## Nlrp4a NACHT, LRR and PYD domains-containing protein 4A in Mus musculus

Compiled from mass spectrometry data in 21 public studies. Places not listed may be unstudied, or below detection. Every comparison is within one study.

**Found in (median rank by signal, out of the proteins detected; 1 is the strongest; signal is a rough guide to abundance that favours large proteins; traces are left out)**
• late 2-cell embryo — #52 of 5200 (2 studies, 36 to 69)
• late 1-cell embryo — #56 of 5200 (2 studies, 36 to 77)
• MII oocytes — #74 of 3800 (4 studies, 37 to 160)
• 8-cell embryo — #74 of 1900 (4 studies, 56 to 150)
• 4-cell embryo — #74 of 1700 (4 studies, 63 to 140)
• morula — #89 of 2400 (4 studies, 60 to 720)
• metaphase II oocytes — #85 of 1600 (1 study)
• 2-cell embryo — #98 of 1800 (2 studies, 78 to 120)
• 1-cell embryo — #130 of 2000 (2 studies, 90 to 170)
• germinal vesicle oocytes — #200 of 3800 (2 studies, 100 to 290)
• blastocyst — #220 of 4200 (3 studies, 130 to 960)
• oocytes — #300 of 2000 (8 studies, middle half 170 to 860)
• full-grown oocytes — #480 of 3200 (2 studies, 200 to 760)
• oocytes and preimplantation embryos — #560 of 2600 (1 study)
• mini-oocytes — #1400 of 6000 (1 study)
• ovary — #4000 of 7900 (1 study)
• nucleus accumbens — #3600 of 5400 (1 study)
• striatum — #5100 of 7800 (1 study)

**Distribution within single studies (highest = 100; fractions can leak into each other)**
• 2-cell embryo 100, metaphase II oocytes 97, 8-cell embryo 94, 4-cell embryo 93, down to blastocyst 38
• 8-cell embryo 100, MII oocytes 98, 4-cell embryo 97, late 2-cell embryo 93, down to blastocyst 45

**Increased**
• oocytes isolated from mouse ovaries; postnatal day 5 vs day 2: 7.5-fold (n=6)
• oocytes isolated from mouse ovaries; postnatal day 10 vs day 5: 1.7-fold (n=6)
• oocytes isolated from mouse ovaries; postnatal day 21 vs day 15: 1.6-fold (n=6)
• sorted male germ cells from mouse testis; early pachytene vs zygotene spermatocytes: quantified only in Early pachytene (n=3)

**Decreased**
• blastocysts from C57BL/6J female x PWK/PhJ male mice, cultured in vitro from 8-cell embryos vs full-grown oocytes of C57BL/6J female mice; blastocyst vs full-grown oocyte: 6-fold (n=2)
• oocyte-like cells (mini-oocytes) induced in culture from mouse embryonic stem cells vs fully grown oocytes collected from ovaries of mice; 4F mini-oocytes (day 21) vs in vivo fully grown oocytes: 2.3-fold (n=3)
• oocyte-like cells (mini-oocytes) induced in culture from mouse embryonic stem cells vs fully grown oocytes collected from ovaries of mice; 8F mini-oocytes (day 21) vs in vivo fully grown oocytes: 1.8-fold (n=3)
• sorted male germ cells from mouse testis; zygotene vs leptotene spermatocytes: quantified only in Leptotene (n=3)